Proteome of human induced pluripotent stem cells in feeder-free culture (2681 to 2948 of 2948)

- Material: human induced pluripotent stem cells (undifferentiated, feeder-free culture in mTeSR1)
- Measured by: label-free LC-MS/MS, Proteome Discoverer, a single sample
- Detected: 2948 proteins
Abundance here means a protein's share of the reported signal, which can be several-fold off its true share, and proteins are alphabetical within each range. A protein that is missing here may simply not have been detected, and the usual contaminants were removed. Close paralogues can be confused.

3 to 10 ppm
- AFG2A (ATPase family gene 2 protein homolog A)
- ARSB (Arylsulfatase B)
- ATAD1 (Outer mitochondrial transmembrane helix translocase)
- AURKA (Aurora kinase A)
- C6orf132 (Uncharacterized protein C6orf132)
- CAST (Calpastatin)
- CLIP2 (CAP-Gly domain-containing linker protein 2)
- COL4A2 (Collagen alpha-2(IV) chain)
- COL6A2 (Collagen alpha-2(VI) chain)
- EHMT2 (Histone-lysine N-methyltransferase EHMT2)
- ESYT2 (Extended synaptotagmin-2)
- EXOSC5 (Exosome complex component RRP46)
- FGFR1 (Fibroblast growth factor receptor 1)
- HSPA4L (Heat shock 70 kDa protein 4L)
- KHDRBS3 (KH domain-containing, RNA-binding, signal transduction-associated protein 3)
- KPNA4 (Importin subunit alpha-3)
- MCL1 (Induced myeloid leukemia cell differentiation protein Mcl-1)
- MEPCE (7SK snRNA methylphosphate capping enzyme)
- MMS19 (MMS19 nucleotide excision repair protein homolog)
- NAGK (N-acetyl-D-glucosamine kinase)
- PDHX (Pyruvate dehydrogenase protein X component, mitochondrial)
- PON2 (Serum paraoxonase/arylesterase 2)
- PTPRZ1 (Receptor-type tyrosine-protein phosphatase zeta)
- RBM33 (RNA-binding protein 33)
- RELA (Transcription factor p65)
- SLC12A2 (Solute carrier family 12 member 2)
- SNX4 (Sorting nexin-4)
- SPARC (SPARC)
- SREK1 (Splicing regulatory glutamine/lysine-rich protein 1)
- SUN1 (SUN domain-containing protein 1)
- SUPT4H1 (Transcription elongation factor SPT4)
- TEAD1 (Transcriptional enhancer factor TEF-1)
- TMTC3 (Protein O-mannosyl-transferase TMTC3)
- TOLLIP (Toll-interacting protein)
- VEZF1 (Vascular endothelial zinc finger 1)
- ZFP36L1 (mRNA decay activator protein ZFP36L1)

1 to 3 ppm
- ABAT (4-aminobutyrate aminotransferase, mitochondrial)
- ACTR10 (Actin-related protein 10)
- AEBP1 (Adipocyte enhancer-binding protein 1)
- AHNAK (Neuroblast differentiation-associated protein AHNAK)
- AMPD2 (AMP deaminase 2)
- AMPH (Amphiphysin)
- ANKMY2 (Ankyrin repeat and MYND domain-containing protein 2)
- ANXA1 (Annexin A1)
- ARF5 (ADP-ribosylation factor 5)
- ARL8A (ADP-ribosylation factor-like protein 8A)
- ARSA (Arylsulfatase A)
- ATAT1 (Alpha-tubulin N-acetyltransferase 1)
- ATP11C (Phospholipid-transporting ATPase IG)
- ATP1A3 (Sodium/potassium-transporting ATPase subunit alpha-3)
- BCKDHB (2-oxoisovalerate dehydrogenase subunit beta, mitochondrial)
- BPNT1 (3'(2'),5'-bisphosphate nucleotidase 1)
- BTBD17 (BTB/POZ domain-containing protein 17)
- CAMK2G (Calcium/calmodulin-dependent protein kinase type II subunit gamma)
- CAND2 (Cullin-associated NEDD8-dissociated protein 2)
- CAP2 (Adenylyl cyclase-associated protein 2)
- CBFB (Core-binding factor subunit beta)
- CCDC22 (Coiled-coil domain-containing protein 22)
- CCDC59 (Thyroid transcription factor 1-associated protein 26)
- CDC42BPB (Serine/threonine-protein kinase MRCK beta)
- CDH2 (Cadherin-2)
- CFL2 (Cofilin-2)
- CIAO1 (Probable cytosolic iron-sulfur protein assembly protein CIAO1)
- CLASP2 (CLIP-associating protein 2)
- COL2A1 (Collagen alpha-1(II) chain)
- COL4A1 (Collagen alpha-1(IV) chain)
- COPS7A (COP9 signalosome complex subunit 7a)
- CPXM1 (Probable carboxypeptidase X1)
- CTSZ (Cathepsin Z)
- CUL4B (Cullin-4B)
- DAPK1 (Death-associated protein kinase 1)
- DDX3Y (ATP-dependent RNA helicase DDX3Y)
- DHX33 (ATP-dependent RNA helicase DHX33)
- DIS3L2 (DIS3-like exonuclease 2)
- DNAAF5 (Dynein axonemal assembly factor 5)
- DPP7 (Dipeptidyl peptidase 2)
- ELAVL2 (ELAV-like protein 2)
- ELMOD2 (ELMO domain-containing protein 2)
- EMILIN1 (EMILIN-1)
- ENY2 (Transcription and mRNA export factor ENY2)
- EXTL2 (Exostosin-like 2)
- FBLN1 (Fibulin-1)
- FMR1 (Fragile X messenger ribonucleoprotein 1)
- FN3K (Fructosamine-3-kinase)
- FSD1 (Fibronectin type III and SPRY domain-containing protein 1)
- GNAI1 (Guanine nucleotide-binding protein G(i) subunit alpha-1)
- GOLGA3 (Golgin subfamily A member 3)
- GPC2 (Glypican-2)
- GUF1 (Translation factor GUF1, mitochondrial)
- H1-3 (Histone H1.3)
- HOOK3 (Protein Hook homolog 3)
- HTT (Huntingtin)
- IGFBPL1 (Insulin-like growth factor-binding protein-like 1)
- IQGAP2 (Ras GTPase-activating-like protein IQGAP2)
- ISY1 (Pre-mRNA-splicing factor ISY1 homolog)
- KIF15 (Kinesin-like protein KIF15)
- KLC4 (Kinesin light chain 4)
- LIN7A (Protein lin-7 homolog A)
- LPP (Lipoma-preferred partner)
- MANBA (Beta-mannosidase)
- MAP2K1 (Dual specificity mitogen-activated protein kinase kinase 1)
- MED18 (Mediator of RNA polymerase II transcription subunit 18)
- MOB1B (MOB kinase activator 1B)
- MSH3 (DNA mismatch repair protein Msh3)
- MYOF (Myoferlin)
- NCAM1 (Neural cell adhesion molecule 1)
- NCBP1 (Nuclear cap-binding protein subunit 1)
- NELFB (Negative elongation factor B)
- NELL2 (Protein kinase C-binding protein NELL2)
- NLGN4X (Neuroligin-4, X-linked)
- NPLOC4 (Nuclear protein localization protein 4 homolog)
- NQO1 (NAD(P)H dehydrogenase [quinone] 1)
- NRP2 (Neuropilin-2)
- NT5DC1 (5'-nucleotidase domain-containing protein 1)
- NUDT10 (Diphosphoinositol polyphosphate phosphohydrolase 3-alpha)
- NUDT11 (Diphosphoinositol polyphosphate phosphohydrolase 3-beta)
- NUDT4 (Diphosphoinositol polyphosphate phosphohydrolase 2)
- PABPC3 (Polyadenylate-binding protein 3)
- PACS1 (Phosphofurin acidic cluster sorting protein 1)
- PAPSS2 (Bifunctional 3'-phosphoadenosine 5'-phosphosulfate synthase 2)
- PCDHB5 (Protocadherin beta-5)
- PCP4 (Calmodulin regulator protein PCP4)
- PDCD4 (Programmed cell death protein 4)
- PDXP (Chronophin)
- PIP4K2A (Phosphatidylinositol 5-phosphate 4-kinase type-2 alpha)
- PIP4K2B (Phosphatidylinositol 5-phosphate 4-kinase type-2 beta)
- PLTP (Phospholipid transfer protein)
- POLR1F (DNA-directed RNA polymerase I subunit RPA43)
- PRKACB (cAMP-dependent protein kinase catalytic subunit beta)
- PRPSAP1 (Phosphoribosyl pyrophosphate synthase-associated protein 1)
- PRXL2B (Prostamide/prostaglandin F synthase)
- PURB (Transcriptional regulator protein Pur-beta)
- RAB21 (Ras-related protein Rab-21)
- RAB25 (Ras-related protein Rab-25)
- RAB3A (Ras-related protein Rab-3A)
- RAB3GAP1 (Rab3 GTPase-activating protein catalytic subunit)
- RAP1GDS1 (Rap1 GTPase-GDP dissociation stimulator 1)
- RGS10 (Regulator of G-protein signaling 10)
- RIC8A (Chaperone Ric-8A)
- RPL37 (Large ribosomal subunit protein eL37)
- RPS6KA3 (Ribosomal protein S6 kinase alpha-3)
- RTCA (RNA 3'-terminal phosphate cyclase)
- RTL8C (Retrotransposon Gag-like protein 8C)
- SAMD4B (Protein Smaug homolog 2)
- SCAF11 (Protein SCAF11)
- SEC24B (Protein transport protein Sec24B)
- SEPTIN8 (Septin-8)
- SERPINB9 (Serpin B9)
- SERPINE2 (Glia-derived nexin)
- SHTN1 (Shootin-1)
- SLC25A12 (Electrogenic aspartate/glutamate antiporter SLC25A12, mitochondrial)
- SMARCAD1 (SWI/SNF-related matrix-associated actin-dependent regulator of chromatin subfamily A containing DEAD/H box 1)
- SNAP29 (Synaptosomal-associated protein 29)
- SNCG (Gamma-synuclein)
- SOX3 (Transcription factor SOX-3)
- SS18 (Protein SSXT)
- STX18 (Syntaxin-18)
- STX3 (Syntaxin-3)
- TBC1D13 (TBC1 domain family member 13)
- TCEAL3 (Transcription elongation factor A protein-like 3)
- TERF2IP (Telomeric repeat-binding factor 2-interacting protein 1)
- TIMM10B (Mitochondrial import inner membrane translocase subunit Tim10 B)
- TLE1 (Transducin-like enhancer protein 1)
- TM9SF3 (Transmembrane 9 superfamily member 3)
- TMA7 (Translation machinery-associated protein 7)
- TMEM245 (Transmembrane protein 245)
- TMUB1 (Transmembrane and ubiquitin-like domain-containing protein 1)
- TP53RK (EKC/KEOPS complex subunit TP53RK)
- TRIT1 (tRNA dimethylallyltransferase)
- TST (Thiosulfate sulfurtransferase)
- TTYH1 (Protein tweety homolog 1)
- UAP1 (UDP-N-acetylhexosamine pyrophosphorylase)
- UBE4B (Ubiquitin conjugation factor E4 B)
- UCHL5 (Ubiquitin carboxyl-terminal hydrolase isozyme L5)
- VANGL2 (Vang-like protein 2)
- VPS36 (Vacuolar protein-sorting-associated protein 36)
- VPS4A (Vacuolar protein sorting-associated protein 4A)
- WDFY1 (WD repeat and FYVE domain-containing protein 1)
- WDR54 (WD repeat-containing protein 54)
- WNT8B (Protein Wnt-8b)
- YIF1B (Protein YIF1B)
- ZNF185 (Zinc finger protein 185)
- ZNF428 (Zinc finger protein 428)
- ZNF48 (Zinc finger protein 48)
- ZNG1F (Zinc-regulated GTPase metalloprotein activator 1F)

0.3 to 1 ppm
- CADM1 (Cell adhesion molecule 1)
- CCS (Copper chaperone for superoxide dismutase)
- CEP41 (Centrosomal protein of 41 kDa)
- CHD1 (Chromodomain-helicase-DNA-binding protein 1)
- CHD8 (Chromodomain-helicase-DNA-binding protein 8)
- CMBL (Carboxymethylenebutenolidase homolog)
- CNTFR (Ciliary neurotrophic factor receptor subunit alpha)
- COL1A2 (Collagen alpha-2(I) chain)
- COL6A3 (Collagen alpha-3(VI) chain)
- COMMD8 (COMM domain-containing protein 8)
- CRB2 (Protein crumbs homolog 2)
- CRYM (Ketimine reductase mu-crystallin)
- CTNNA2 (Catenin alpha-2)
- CUL1 (Cullin-1)
- DHX57 (Putative ATP-dependent RNA helicase DHX57)
- DNM1 (Dynamin-1)
- DST (Dystonin)
- DUSP11 (RNA/RNP complex-1-interacting phosphatase)
- ELOVL1 (Very long chain fatty acid elongase 1)
- EPHX2 (Bifunctional epoxide hydrolase 2)
- FOXK1 (Forkhead box protein K1)
- GSK3A (Glycogen synthase kinase-3 alpha)
- HS2ST1 (Heparan sulfate 2-O-sulfotransferase 1)
- HSDL1 (Inactive hydroxysteroid dehydrogenase-like protein 1)
- ITGA5 (Integrin alpha-5)
- KBTBD11 (Kelch repeat and BTB domain-containing protein 11)
- LAMA5 (Laminin subunit alpha-5)
- MACROD1 (ADP-ribose glycohydrolase MACROD1)
- MAP1A (Microtubule-associated protein 1A)
- MRC2 (C-type mannose receptor 2)
- MSI2 (RNA-binding protein Musashi homolog 2)
- MXRA5 (Matrix-remodeling-associated protein 5)
- MXRA8 (Matrix remodeling-associated protein 8)
- OCIAD2 (OCIA domain-containing protein 2)
- P3H2 (Prolyl 3-hydroxylase 2)
- PBK (Lymphokine-activated killer T-cell-originated protein kinase)
- PDP1 ([Pyruvate dehydrogenase [acetyl-transferring]]-phosphatase 1, mitochondrial)
- PITPNM1 (Membrane-associated phosphatidylinositol transfer protein 1)
- PPCS (Phosphopantothenate--cysteine ligase)
- PPOX (Protoporphyrinogen oxidase)
- RAB35 (Ras-related protein Rab-35)
- RAB4A (Ras-related protein Rab-4A)
- RECQL (ATP-dependent DNA helicase Q1)
- RHOB (Rho-related GTP-binding protein RhoB)
- RPAP1 (RNA polymerase II-associated protein 1)
- SDK2 (Protein sidekick-2)
- SDSL (Serine dehydratase-like)
- SEC62 (Translocation protein SEC62)
- SEPTIN5 (Septin-5)
- SHMT1 (Serine hydroxymethyltransferase, cytosolic)
- SKIC3 (Superkiller complex protein 3)
- SLC38A10 (Solute carrier family 38 member 10)
- SOD3 (Extracellular superoxide dismutase [Cu-Zn])
- SRSF8 (Serine/arginine-rich splicing factor 8)
- STMN2 (Stathmin-2)
- STRN4 (Striatin-4)
- SULT1A1 (Sulfotransferase 1A1)
- SUN2 (SUN domain-containing protein 2)
- TNS3 (Tensin-3)
- TRIM2 (Tripartite motif-containing protein 2)
- VGF (Neurosecretory protein VGF)
- VPS25 (Vacuolar protein-sorting-associated protein 25)
- VWA1 (von Willebrand factor A domain-containing protein 1)
- ZC2HC1A (Zinc finger C2HC domain-containing protein 1A)
- ZNF579 (Zinc finger protein 579)

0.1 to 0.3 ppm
- AP1G1 (AP-1 complex subunit gamma-1)
- CWC15 (Spliceosome-associated protein CWC15 homolog)
- H2BC26 (Histone H2B type 3-B)
- HDAC6 (Protein deacetylase HDAC6)
- MGA (MAX gene-associated protein)
- MORF4L2 (Mortality factor 4-like protein 2)
- NAPRT (Nicotinate phosphoribosyltransferase)
- PDCL (Phosducin-like protein)
- PPP4C (Serine/threonine-protein phosphatase 4 catalytic subunit)
- PTPRS (Receptor-type tyrosine-protein phosphatase S)
- RPL26L1 (Ribosomal protein uL24-like)
- SGSH (N-sulphoglucosamine sulphohydrolase)
- SP100 (Nuclear autoantigen Sp-100)
- WASHC3 (WASH complex subunit 3)
- WRNIP1 (ATPase WRNIP1)

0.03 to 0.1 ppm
- CEMIP2 (Cell surface hyaluronidase CEMIP2)
- MTCL3 (Microtubule cross-linking factor 3)
- PPP6R3 (Serine/threonine-protein phosphatase 6 regulatory subunit 3)